# CTHT_0009120 – 40S ribosomal protein s15-like protein, Chaetomium thermophilum [G0S084]

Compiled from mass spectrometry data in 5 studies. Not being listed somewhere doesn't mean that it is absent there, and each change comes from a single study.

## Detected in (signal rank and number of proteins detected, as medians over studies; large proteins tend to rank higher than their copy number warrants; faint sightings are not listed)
  cultured cells  rank 110 of 5000 (1 study)
  mycelium  rank 1000 of 3700 (1 study)

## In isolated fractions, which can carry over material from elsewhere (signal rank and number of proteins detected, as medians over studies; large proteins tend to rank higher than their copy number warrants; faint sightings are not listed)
  cultured cells, high-molecular-weight SEC fractions  rank 25 of 3000 (1 study)

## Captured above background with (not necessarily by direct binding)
  Naa15 pull-down vs untagged wild-type control — IgG-Sepharose TAP pull-outs from mycelium of Chaetomium thermophilum — 5.2-fold (n=3)
  SND3-TwinStrep/CCDC47-FLAG pull-down vs wild-type control pull-down — anti-FLAG pull-downs from Chaetomium thermophilum membranes — 3.3-fold (n=4)
  SND3-TwinStrep/CCDC47-FLAG pull-down vs wild-type control pull-down, both in the ribosome-pellet fraction — ribosome-pellet fraction of anti-FLAG pull-downs from Chaetomium thermophilum membranes — 2.1-fold (n=4)